Title: Bos taurus SERPINA3-4 – Serpin A3-4

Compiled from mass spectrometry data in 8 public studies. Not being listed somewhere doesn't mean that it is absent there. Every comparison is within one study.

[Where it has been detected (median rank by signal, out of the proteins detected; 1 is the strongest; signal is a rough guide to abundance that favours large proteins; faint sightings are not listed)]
blood plasma [rank 41 of 260 (1 study)]
foodcrust [rank 96 of 230 (1 study)]
rumen epithelium [rank 1600 of 3000 (1 study)]
kidney [rank 2100 of 5200 (1 study)]
anterior pituitary [rank 2200 of 3800 (1 study)]

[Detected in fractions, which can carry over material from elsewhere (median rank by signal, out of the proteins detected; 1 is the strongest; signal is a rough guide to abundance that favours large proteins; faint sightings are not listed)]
milk, extracellular vesicles [rank 100 of 490 (1 study)]
wastewater, soluble fraction (Homo sapiens with Sus scrofa with Gallus gallus with Bos taurus with Rattus norvegicus with Mus musculus) [rank 150 of 620 (1 study)]

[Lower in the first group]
heat inactivation after EV depletion vs no heat inactivation [small extracellular vesicles isolated by ultracentrifugation from foetal bovine serum]: 3.7× (n=3)
heat inactivation after EV depletion vs heat inactivation before EV depletion [small extracellular vesicles isolated by ultracentrifugation from foetal bovine serum]: 6.3× (n=3)